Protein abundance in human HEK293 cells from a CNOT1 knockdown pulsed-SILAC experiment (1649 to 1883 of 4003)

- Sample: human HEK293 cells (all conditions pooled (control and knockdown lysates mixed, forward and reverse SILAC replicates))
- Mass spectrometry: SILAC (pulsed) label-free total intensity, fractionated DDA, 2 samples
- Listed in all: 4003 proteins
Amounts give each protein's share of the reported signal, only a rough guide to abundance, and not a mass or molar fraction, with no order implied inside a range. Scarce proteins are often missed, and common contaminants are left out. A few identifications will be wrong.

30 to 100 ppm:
Gene	Protein
ABCF3	ATP-binding cassette sub-family F member 3
ACTB	Actin, cytoplasmic 1
ACTR1A/ACTR1B	Alpha-centractin
ADRM1	Proteasomal ubiquitin receptor ADRM1
AKAP8L	A-kinase anchor protein 8-like
AKR1A1	Aldo-keto reductase family 1 member A1
ALAD	Delta-aminolevulinic acid dehydratase
AP2A1	AP-2 complex subunit alpha-1
APIP	Methylthioribulose-1-phosphate dehydratase
ARHGEF12	Rho guanine nucleotide exchange factor 12
ARHGEF2	Rho guanine nucleotide exchange factor 2
ARID1A	AT-rich interactive domain-containing protein 1A
ARID1B	AT-rich interactive domain-containing protein 1B
ARID4B	AT-rich interactive domain-containing protein 4B
ARMC1	Armadillo repeat-containing protein 1
AS3MT	Arsenite methyltransferase
ATE1	Arginyl-tRNA--protein transferase 1
BABAM1	BRISC and BRCA1-A complex member 1
BCCIP	BRCA2 and CDKN1A-interacting protein
BPNT2	Golgi-resident adenosine 3',5'-bisphosphate 3'-phosphatase
BRK1	Protein BRICK1
BUB1	Mitotic checkpoint serine/threonine-protein kinase BUB1
C15orf39	Uncharacterized protein C15orf39
C15orf40	UPF0235 protein C15orf40
CARM1	Histone-arginine methyltransferase CARM1
CCDC25	Coiled-coil domain-containing protein 25
CCDC85C	Coiled-coil domain-containing protein 85C
CCNK	Cyclin-K
CCNT1	Cyclin-T1
CHAF1A	Chromatin assembly factor 1 subunit A
CHP1	Calcineurin B homologous protein 1
CIZ1	Cip1-interacting zinc finger protein
CNST	Consortin
COA6	Cytochrome c oxidase assembly factor 6 homolog
COBLL1	Cordon-bleu protein-like 1
COLGALT1	Procollagen galactosyltransferase 1
COPB1	Coatomer subunit beta
COPG1	Coatomer subunit gamma-1
COQ3	Ubiquinone biosynthesis O-methyltransferase, mitochondrial
CREBBP	CREB-binding protein
CSK	Tyrosine-protein kinase CSK
CUL1	Cullin-1
DAG1	Dystroglycan 1
DAP3	Small ribosomal subunit protein mS29
DCAF1	DDB1- and CUL4-associated factor 1
DCP1A	mRNA-decapping enzyme 1A
DCPS	m7GpppX diphosphatase
DCTN6	Dynactin subunit 6
DCUN1D5	DCN1-like protein 5
DDX23	Probable ATP-dependent RNA helicase DDX23
DEK	Protein DEK
DHPS	Deoxyhypusine synthase
DHX32	Putative pre-mRNA-splicing factor ATP-dependent RNA helicase DHX32
DMAP1	DNA methyltransferase 1-associated protein 1
DNAJB1	DnaJ homolog subfamily B member 1
DNM2	Dynamin-2
DPY30	Protein dpy-30 homolog
DTYMK	Thymidylate kinase
DYNLRB1/DYNLRB2	Dynein light chain roadblock-type 1
EIF3L	Eukaryotic translation initiation factor 3 subunit L
EIF4B	Eukaryotic translation initiation factor 4B
EMD	Emerin
EXOSC1	Exosome complex component CSL4
EXOSC4	Exosome complex component RRP41
FAF1	FAS-associated factor 1
FAHD1	Oxaloacetate tautomerase FAHD1, mitochondrial
FAIM	Fas apoptotic inhibitory molecule 1
FAM107B	Protein FAM107B
FAM50A	Protein FAM50A
FASTKD2	FAST kinase domain-containing protein 2, mitochondrial
FDX2	Ferredoxin-2, mitochondrial
FLYWCH2	FLYWCH family member 2
FOXK1	Forkhead box protein K1
GPATCH8	G patch domain-containing protein 8
GRHPR	Glyoxylate reductase/hydroxypyruvate reductase
GRWD1	Glutamate-rich WD repeat-containing protein 1
GSK3A	Glycogen synthase kinase-3 alpha
HACL1	2-hydroxyacyl-CoA lyase 1
HCCS	Holocytochrome c-type synthase
HIF1AN	Hypoxia-inducible factor 1-alpha inhibitor
HIGD1A	HIG1 domain family member 1A, mitochondrial
HIP1R	Huntingtin-interacting protein 1-related protein
HK1	Hexokinase-1
HSCB	Iron-sulfur cluster co-chaperone protein HscB
IDI1	Isopentenyl-diphosphate Delta-isomerase 1
IK	Protein Red
IRF2BP1	Interferon regulatory factor 2-binding protein 1
LARP7	La-related protein 7
LARS1	Leucine--tRNA ligase, cytoplasmic
LGALS3	Galectin-3
LIG3	DNA ligase 3
LMAN1	Protein ERGIC-53
LMNB2	Lamin-B2
LTV1	Protein LTV1 homolog
LYPLA2	Acyl-protein thioesterase 2
MAD2L1	Mitotic spindle assembly checkpoint protein MAD2A
MANF	Mesencephalic astrocyte-derived neurotrophic factor
MAX	Protein max
ME1	NADP-dependent malic enzyme
MED15	Mediator of RNA polymerase II transcription subunit 15
MIEN1	Migration and invasion enhancer 1
MLF2	Myeloid leukemia factor 2
MORC2	ATPase MORC2
MRPL39	Large ribosomal subunit protein mL39
MRPL47	Large ribosomal subunit protein uL29m
MRPL50	Large ribosomal subunit protein mL50
MRPL58	Large ribosomal subunit protein mL62
MRPS14	Small ribosomal subunit protein uS14m
MRPS16	Small ribosomal subunit protein bS16m
MRPS26	Small ribosomal subunit protein mS26
MRPS28	Small ribosomal subunit protein bS1m
MRPS7	Small ribosomal subunit protein uS7m
MRPS9	Small ribosomal subunit protein uS9m
MRTFB	Myocardin-related transcription factor B
MSI2	RNA-binding protein Musashi homolog 2
NAA25	N-alpha-acetyltransferase 25, NatB auxiliary subunit
NAA30	N-alpha-acetyltransferase 30
NACA2	Nascent polypeptide-associated complex subunit alpha-2
NDUFA4	Cytochrome c oxidase subunit NDUFA4
NDUFB3	NADH dehydrogenase [ubiquinone] 1 beta subcomplex subunit 3
NECAP2	Adaptin ear-binding coat-associated protein 2
NFRKB	Nuclear factor related to kappa-B-binding protein
NHEJ1	Non-homologous end-joining factor 1
NOP14	Nucleolar protein 14
NRDC	Nardilysin
NTMT1	N-terminal Xaa-Pro-Lys N-methyltransferase 1
NTPCR	Cancer-related nucleoside-triphosphatase
NUCB2	Nucleobindin-2
NUP107	Nuclear pore complex protein Nup107
NUP133	Nuclear pore complex protein Nup133
NUP93	Nuclear pore complex protein Nup93
ORC2	Origin recognition complex subunit 2
ORC6	Origin recognition complex subunit 6
OXR1	Oxidation resistance protein 1
PAGR1	PAXIP1-associated glutamate-rich protein 1
PATL1	Protein PAT1 homolog 1
PCM1	Pericentriolar material 1 protein
PDCD4	Programmed cell death protein 4
PDCD6	Programmed cell death protein 6
PDHB	Pyruvate dehydrogenase E1 component subunit beta, mitochondrial
PDLIM7	PDZ and LIM domain protein 7
PDXK	Pyridoxal kinase
PFN2	Profilin-2
PGRMC2	Membrane-associated progesterone receptor component 2
PHACTR4	Phosphatase and actin regulator 4
PIK3C3	Phosphatidylinositol 3-kinase catalytic subunit type 3
PITRM1	Presequence protease, mitochondrial
PLRG1	Pleiotropic regulator 1
POLA1	DNA polymerase alpha catalytic subunit
POU2F1	POU domain, class 2, transcription factor 1
PPM1B	Protein phosphatase 1B
PPME1	Protein phosphatase methylesterase 1
PPP1CB	Serine/threonine-protein phosphatase PP1-beta catalytic subunit
PPP2R5D	Serine/threonine-protein phosphatase 2A 56 kDa regulatory subunit delta isoform
PRPF31	U4/U6 small nuclear ribonucleoprotein Prp31
PRPF8	Pre-mRNA-processing-splicing factor 8
PRRC2B	Protein PRRC2B
PSEN1	Presenilin-1
PSMF1	Proteasome inhibitor PI31 subunit
PTPA	Serine/threonine-protein phosphatase 2A activator
PTRH2	Peptidyl-tRNA hydrolase 2, mitochondrial
QDPR	Dihydropteridine reductase
RAD51AP1	RAD51-associated protein 1
RBBP5	Retinoblastoma-binding protein 5
RBM39	RNA-binding protein 39
RBMS1	RNA-binding motif, single-stranded-interacting protein 1
RCN1	Reticulocalbin-1
RFC1	Replication factor C subunit 1
RFX5	DNA-binding protein RFX5
RIMOC1	RAB7A-interacting MON1-CCZ1 complex subunit 1
RIOK1	Serine/threonine-protein kinase RIO1
RLIG1	RNA ligase 1
RNASET2	Ribonuclease T2
RNF2	E3 ubiquitin-protein ligase RING2
RPL9	Large ribosomal subunit protein uL6
RPP25L	Ribonuclease P protein subunit p25-like protein
RPS15A	Small ribosomal subunit protein uS8
RPS27L	Ribosomal protein eS27-like
SAE1	SUMO-activating enzyme subunit 1
SAMM50	Sorting and assembly machinery component 50 homolog
SCAMP2	Secretory carrier-associated membrane protein 2
SCFD1	Sec1 family domain-containing protein 1
SCRIB	Protein scribble homolog
SCYL2	SCY1-like protein 2
SEPTIN2	Septin-2
SETD3	Actin-histidine N-methyltransferase
SGTB	Small glutamine-rich tetratricopeptide repeat-containing protein beta
SMC3	Structural maintenance of chromosomes protein 3
SMG1	Serine/threonine-protein kinase SMG1
SMN1	Survival motor neuron protein
SPC24	Kinetochore protein Spc24
SREK1	Splicing regulatory glutamine/lysine-rich protein 1
SRP19	Signal recognition particle 19 kDa protein
STAMBP	STAM-binding protein
STK26	Serine/threonine-protein kinase 26
TBC1D10B	TBC1 domain family member 10B
TECR	Very-long-chain enoyl-CoA reductase
THOC1	THO complex subunit 1
THOC2	THO complex subunit 2
THYN1	Thymocyte nuclear protein 1
TIMM17A	Mitochondrial import inner membrane translocase subunit Tim17-A
TMEM256	Transmembrane protein 256
TMEM30A	Cell cycle control protein 50A
TMF1	TATA element modulatory factor
TMUB1	Transmembrane and ubiquitin-like domain-containing protein 1
TNC	Tenascin
TNRC6B	Trinucleotide repeat-containing gene 6B protein
TPM4	Tropomyosin alpha-4 chain
TRAFD1	TRAF-type zinc finger domain-containing protein 1
TRIP12	E3 ubiquitin-protein ligase TRIP12
TUBGCP2	Gamma-tubulin complex component 2
TWF1	Twinfilin-1
UBE2I	SUMO-conjugating enzyme UBC9
UBE2Q1/UBE2Q2	Ubiquitin-conjugating enzyme E2 Q1
UBQLN1	Ubiquilin-1
UBQLN2	Ubiquilin-2
UBQLN4	Ubiquilin-4
UCHL5	Ubiquitin carboxyl-terminal hydrolase isozyme L5
UFM1	Ubiquitin-fold modifier 1
USP39	Ubiquitin carboxyl-terminal hydrolase 39
USP8	Ubiquitin carboxyl-terminal hydrolase 8
VASP	Vasodilator-stimulated phosphoprotein
VKORC1L1	Vitamin K epoxide reductase complex subunit 1-like protein 1
VPS4A	Vacuolar protein sorting-associated protein 4A
WDR48	WD repeat-containing protein 48
WDR70	WD repeat-containing protein 70
WIZ	Protein Wiz
XRCC4	DNA repair protein XRCC4
YTHDC1	YTH domain-containing protein 1
ZFAND1	AN1-type zinc finger protein 1
ZFYVE16	Zinc finger FYVE domain-containing protein 16
ZNF428	Zinc finger protein 428
ZNF622	Cytoplasmic 60S subunit biogenesis factor ZNF622
ZNHIT6	Box C/D snoRNA protein 1
ZZZ3	ZZ-type zinc finger-containing protein 3